## A0A287TTB0 (Phosphoglycerate kinase), Hordeum vulgare

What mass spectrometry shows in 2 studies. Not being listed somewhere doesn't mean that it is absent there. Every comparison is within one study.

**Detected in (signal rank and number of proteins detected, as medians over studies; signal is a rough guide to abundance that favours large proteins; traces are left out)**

• shoot [#15 of 1800 (1 study)]
• root [#16 of 1900 (1 study)]
• root tip [#62 of 3900 (1 study)]

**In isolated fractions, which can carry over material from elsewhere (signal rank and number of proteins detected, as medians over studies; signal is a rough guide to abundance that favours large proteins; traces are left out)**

• root tip, chromosome-depleted fraction [#16 of 4200 (1 study)]
• root tip, chromosomes [#67 of 3400 (1 study)]